Pus1 Pseudouridylate synthase 1 homolog, Rattus norvegicus

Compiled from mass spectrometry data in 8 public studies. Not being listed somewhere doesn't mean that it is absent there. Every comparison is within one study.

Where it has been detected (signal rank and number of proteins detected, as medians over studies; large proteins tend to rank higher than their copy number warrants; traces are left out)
  INS-1 832/13 cells | #1400 of 3200 (1 study)
  heart primordium | #2200 of 7200 (1 study)
  primitive heart tube | #2300 of 7100 (1 study)
  R28 cells | #2700 of 4200 (1 study)
  cultured neuronal cells | #3400 of 6300 (1 study)
  heart | #3700 of 6700 (1 study)
  INS-1E cells | #4900 of 10000 (1 study)

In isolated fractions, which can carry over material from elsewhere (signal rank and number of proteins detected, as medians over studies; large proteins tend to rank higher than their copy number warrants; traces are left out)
  L6 myoblasts, membranes | #1700 of 6200 (1 study)

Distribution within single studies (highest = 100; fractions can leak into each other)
  fractions of INS-1E cells: cytoplasm 100, membranes 78, whole 66, nucleus 34

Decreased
  angiotumoroids of primary rat breast tumor cells co-cultured with adipose-derived microvascular fragments in low-attachment culture vs spheroids of primary rat breast tumor cells grown in low-attachment culture; angiotumoroid (tumor cells plus microvascular fragments) vs tumor cell spheroid: 1.6× (n=4)

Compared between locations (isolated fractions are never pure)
  Rattus norvegicus INS-1E cells; nucleus vs total lysate: 2× lower (n=3)